**pcb-1 Proteasome subunit beta in Neurospora crassa [Q7S0Q9]**

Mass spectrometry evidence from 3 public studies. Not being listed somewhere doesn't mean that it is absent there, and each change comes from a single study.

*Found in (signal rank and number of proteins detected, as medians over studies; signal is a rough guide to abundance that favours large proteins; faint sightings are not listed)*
• cultured cells	rank 670 of 3200 (2 studies, 640 to 710)
• conidia	rank 780 of 3600 (1 study)
• mycelium	rank 970 of 3600 (1 study)